RPS1 Small ribosomal subunit protein eS1 in Chaetomium thermophilum

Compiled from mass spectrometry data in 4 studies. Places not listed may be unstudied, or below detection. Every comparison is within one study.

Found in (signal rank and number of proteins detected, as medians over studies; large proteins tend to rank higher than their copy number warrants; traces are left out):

cultured cells	#64 of 5000 (1 study)
mycelium	#360 of 3700 (1 study)

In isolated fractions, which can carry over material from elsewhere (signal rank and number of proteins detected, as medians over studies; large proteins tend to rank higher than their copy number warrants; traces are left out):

cultured cells, high-molecular-weight SEC fractions	#63 of 3000 (1 study)

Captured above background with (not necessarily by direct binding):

SND3-TwinStrep/CCDC47-FLAG pull-down vs wild-type control pull-down, both in the ribosome-pellet fraction, in ribosome-pellet fraction of anti-FLAG pull-downs from Chaetomium thermophilum membranes: 2.6x (n=4)